== Eukaryotic translation initiation factor 5B (Os05g0592600) in Oryza sativa ==

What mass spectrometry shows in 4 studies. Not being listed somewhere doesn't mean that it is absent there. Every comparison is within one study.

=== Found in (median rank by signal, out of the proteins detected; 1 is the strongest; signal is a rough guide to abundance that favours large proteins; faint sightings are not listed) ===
- shoot [#1000 of 4300 (1 study)]
- shoot (Oryza sativa with Rhizoctonia solani) [#1100 of 4300 (1 study)]
- seed [#1500 of 6000 (1 study)]
- leaf [#2600 of 7500 (3 studies, 2200 to 3100)]

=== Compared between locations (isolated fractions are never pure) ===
- seed vs leaf [Oryza sativa]: 1.5× higher (n=3)